# TMEM63B – Mechanosensitive cation channel TMEM63B in Homo sapiens [Q5T3F8] (entries 1 to 159 of 318)

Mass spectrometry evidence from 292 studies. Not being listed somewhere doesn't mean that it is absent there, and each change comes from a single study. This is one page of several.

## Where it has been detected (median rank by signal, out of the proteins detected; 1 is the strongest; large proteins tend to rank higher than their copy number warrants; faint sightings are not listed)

- RCC4 cells; #140 of 6300 (1 study)
- 451Lu cells; #600 of 4000 (1 study)
- OVCAR-8 cells; #860 of 6000 (1 study)
- blood; #710 of 3400 (1 study)
- infected red blood cells (Plasmodium falciparum with Homo sapiens); #680 of 1900 (1 study)
- iPSC-derived cardiac cells; #1300 of 6800 (1 study)
- testis; #1500 of 5700 (1 study)
- iPSC-derived neurons; #1700 of 6900 (3 studies, 1500 to 4200)
- transplanted colon organoids; #2000 of 6700 (1 study)
- germinal vesicle oocytes; #2000 of 6000 (1 study)
- N/TERT-1 keratinocytes; #2200 of 6900 (1 study)
- oocytes; #1300 of 1900 (1 study)
- induced hepatocytes; #2200 of 5900 (1 study)
- platelets; #1800 of 3500 (3 studies, 1300 to 2600)
- interventricular septum; #2200 of 5400 (1 study)
- kidney tubular epithelial cells; #3000 of 9200 (1 study)
- induced neurons; #2700 of 7600 (3 studies, 2600 to 4800)
- D283 Med cells; #3100 of 9600 (1 study)
- ARPE-19 cells; #2600 of 6600 (2 studies, 2500 to 2600)
- proximal tubular epithelial cells; #2500 of 6400 (1 study)
- 2-cell embryo; #2500 of 6100 (1 study)
- iPSC-derived cardioids; #2200 of 4600 (1 study)
- keratinocytes; #2000 of 3800 (1 study)
- iPSC-derived neural cells; #3000 of 8300 (1 study)
- UPMM2 cells; #1800 of 3000 (1 study)
- neurons; #2600 of 5800 (1 study)
- iPSC-derived dopaminergic neurons; #3200 of 8800 (1 study)
- VL-17A cells; #2700 of 6100 (1 study)
- iPSC-derived astrocytes; #2800 of 6900 (2 studies, 1500 to 4100)
- SK-MEL-239 cells; #2400 of 4700 (1 study)
- perirhinal cortex; #2400 of 4900 (1 study)
- cortical organoids; #2600 of 5500 (2 studies, 1600 to 3600)
- Hs 578T cells; #2700 of 5800 (1 study)
- hematopoietic stem cells; #2100 of 3500 (1 study)
- limbal epithelial stem cells; #2300 of 4100 (1 study)
- valve interstitial cells; #3100 of 7600 (1 study)
- OV231 cells; #3000 of 7200 (1 study)
- Ewing sarcoma cells; #3100 of 7300 (1 study)
- right atrial appendage; #2300 of 3900 (1 study)
- astrocytes; #2600 of 4800 (2 studies)
- glioblastoma cells; #3200 of 6900 (2 studies, 1300 to 5000)
- HEK293T cells (Homo sapiens with Severe acute respiratory syndrome coronavirus 2); #2800 of 5200 (1 study)
- heart left ventricle; #3200 of 6800 (2 studies, 3100 to 3200)
- midbrain organoids; #3100 of 6300 (1 study)
- double-positive cells; #2900 of 5800 (1 study)
- HEK293T cells; #3300 of 7100 (7 studies, 2100 to 6700)
- liver; #3000 of 5800 (6 studies, 1300 to 5000)
- THP-1 macrophages; #2900 of 5500 (2 studies, 2500 to 3400)
- astrocytes (Homo sapiens with Severe acute respiratory syndrome coronavirus 2); #2900 of 5600 (1 study)
- PNT1A cells; #2900 of 5300 (1 study)
- entorhinal cortex; #2800 of 4800 (1 study)
- mammary xenograft tumor (Homo sapiens with Mus musculus); #3600 of 8100 (1 study)
- blood outgrowth endothelial cells; #3700 of 8300 (1 study)
- Ishikawa cells; #3300 of 6800 (1 study)
- colon; #2700 of 4400 (1 study)
- ovarian clear cell carcinoma cells; #3200 of 6100 (1 study)
- astrocytes (Homo sapiens with Human immunodeficiency virus 1 with Severe acute respiratory syndrome coronavirus 2); #3000 of 5600 (1 study)
- granulosa cells; #2600 of 4200 (2 studies, 1700 to 3600)
- iPSC-derived cortical neurons; #2800 of 4600 (1 study)
- pericytes (Homo sapiens with Severe acute respiratory syndrome coronavirus 2); #3300 of 6500 (1 study)
- hepatic stellate cells; #3300 of 6400 (1 study)
- temporal cortex; #2700 of 4300 (1 study)
- T47D cells; #3400 of 6400 (2 studies, 2800 to 3900)
- pericytes; #3400 of 6500 (1 study)
- MEL202 R625G-DEG cells; #3800 of 7900 (1 study)
- pericytes (Homo sapiens with Human immunodeficiency virus 1 with Severe acute respiratory syndrome coronavirus 2); #3400 of 6500 (1 study)
- monocyte-derived macrophages; #3200 of 5700 (4 studies, 2300 to 3700)
- hepatocytes; #3100 of 5200 (2 studies, 3000 to 3200)
- H460 cells; #3500 of 6500 (1 study)
- prefrontal cortex; #4000 of 8500 (1 study)
- 22Rv1 cells; #3300 of 6000 (4 studies, 1200 to 4600)
- mesenchymal stem cells; #3600 of 6800 (1 study)
- HEK293 cells; #3800 of 7600 (10 studies, middle half 2900 to 6000)
- iPSC-derived cardiomyocytes; #3400 of 6000 (1 study)
- BT-20 cells; #4000 of 8100 (1 study)
- A549 cells (Homo sapiens with Influenza A virus); #4200 of 8800 (2 studies, 3500 to 4900)
- VCaP cells; #3800 of 7100 (1 study)
- K562 cells; #3900 of 7500 (9 studies, middle half 2700 to 4200)
- OV81.2 cells; #3800 of 7200 (1 study)
- prostate cancer organoids; #3800 of 7100 (1 study)
- BT-549 cells; #3800 of 7000 (1 study)
- iPSC-derived macrophages; #3900 of 7200 (2 studies, 2600 to 5100)
- MCF-7 cells; #4000 of 7500 (10 studies, middle half 3600 to 4600)
- SNU-C5 cells (Homo sapiens with Escherichia coli); #4400 of 9100 (1 study)
- soleus muscle; #3500 of 5800 (1 study)
- SNU-C5 cells; #4100 of 8000 (1 study)
- HEL cells; #3400 of 5500 (1 study)
- KM12SM cells; #3800 of 6700 (1 study)
- colon mucosa; #3300 of 4900 (1 study)
- HepG2 cells; #4100 of 7800 (9 studies, middle half 3100 to 4700)
- lung; #4400 of 8800 (3 studies, 2200 to 4400)
- kidney; #3700 of 6400 (1 study)
- OVCAR-3 cells; #4300 of 8700 (2 studies, 3400 to 5300)
- iPSC-derived retinal pigment epithelium; #4100 of 7600 (1 study)
- colon goblet cells; #3900 of 6800 (1 study)
- cultured cancer cells; #4300 of 8300 (1 study)
- craniopharyngioma; #3400 of 5300 (1 study)
- hippocampus; #3400 of 5300 (1 study)
- KCNR cells; #4400 of 8700 (1 study)
- dentate gyrus; #3300 of 4900 (1 study)
- HCT116 cells; #4100 of 7400 (9 studies, middle half 3900 to 5200)
- cardiac endothelial cells; #4300 of 8400 (1 study)
- endothelial colony forming cells; #4300 of 8300 (1 study)
- cerebral organoids; #4100 of 7700 (2 studies, 3100 to 5200)
- intestinal organoid monolayers (Homo sapiens with microbial community); #3800 of 6300 (1 study)
- LS180 cells; #5000 of 11000 (1 study)
- SK-MEL-2 cells; #4300 of 8000 (1 study)
- hippocampal graft (Homo sapiens with Mus musculus); #4200 of 7600 (1 study)
- A431 cells; #4300 of 8000 (2 studies, 3200 to 5300)
- iPSC-derived astrocytes (Homo sapiens with JC polyomavirus); #4200 of 7600 (1 study)
- JeKo-1 cells; #3600 of 5500 (1 study)
- U2OS cells; #4100 of 7200 (8 studies, middle half 3700 to 4500)
- Calu-3 cells (Homo sapiens with Severe acute respiratory syndrome coronavirus 2); #4200 of 7500 (2 studies, 4000 to 4400)
- induced pluripotent stem cells; #4300 of 7900 (5 studies, 2500 to 6100)
- CA1 region of hippocampus; #3500 of 5300 (1 study)
- SW1990 cells; #4100 of 7000 (1 study)
- SaOS-2 cells; #4100 of 7000 (1 study)
- neutrophils; #3500 of 5000 (1 study)
- melanoma; #4200 of 7400 (2 studies, 3400 to 5000)
- jejunal enteroids; #4100 of 6700 (1 study)
- medulloblastoma; #4500 of 8200 (1 study)
- urothelial cells; #4300 of 7500 (1 study)
- LPS141 cells; #4500 of 8200 (1 study)
- medulloblastoma tumor; #4500 of 8300 (1 study)
- U251 cells; #3600 of 5200 (1 study)
- microglia; #4300 of 7200 (1 study)
- lentoid bodies; #4700 of 8700 (1 study)
- MDA-MB-231 cells; #4300 of 7300 (8 studies, middle half 3900 to 4500)
- HT-1080 cells; #4600 of 8200 (1 study)
- KM12C cells; #4200 of 6800 (1 study)
- placenta barrier model; #4300 of 7000 (1 study)
- Calu-3 cells; #4400 of 7400 (2 studies, 3800 to 5000)
- Huh7 cells; #4300 of 7100 (4 studies, 720 to 6600)
- retinal pigment epithelium; #4300 of 7100 (1 study)
- liver sinusoidal endothelial cells; #4200 of 6800 (1 study)
- H1299 cells; #4400 of 7500 (2 studies)
- neural progenitor cells; #4200 of 6700 (2 studies, 3800 to 4500)
- PANC-1 cells; #4500 of 7600 (2 studies, 2900 to 6000)
- lung endothelial cells; #4700 of 8500 (1 study)
- urothelial cells (Homo sapiens with BK polyomavirus); #4500 of 7500 (1 study)
- telencephalic organoids; #3900 of 5900 (1 study)
- U-87 MG cells; #4400 of 7400 (3 studies, 1300 to 5000)
- renal proximal tubular epithelial cells; #4200 of 6400 (1 study)
- liver endothelial cells; #4800 of 8400 (1 study)
- colon organoids; #4500 of 7500 (1 study)
- renal proximal tubular epithelial cells (Homo sapiens with BK polyomavirus); #4200 of 6400 (1 study)
- gastric cancer cell lines; #4500 of 7500 (1 study)
- kidney endothelial cells; #4800 of 8500 (1 study)
- Mast97 cells; #4900 of 8700 (1 study)
- NCI-H2030 cells; #4700 of 7900 (1 study)
- enteroids; #4200 of 6300 (1 study)
- MAST109 cells; #5000 of 8700 (1 study)
- NB1 cells; #4900 of 8300 (2 studies, 3600 to 6100)
- hTERT RPE-1 cells; #4500 of 7100 (1 study)
- H441 cells; #4700 of 7700 (2 studies, 4500 to 5000)
- iPSC-derived midbrain dopaminergic neurons; #4500 of 6800 (2 studies, 4300 to 4600)
- prostate cancer cells; #5300 of 9600 (1 study)
- SK-MEL-28 cells; #5700 of 11000 (1 study)
- MIA PaCa-2 cells; #4600 of 6900 (2 studies, 4400 to 4700)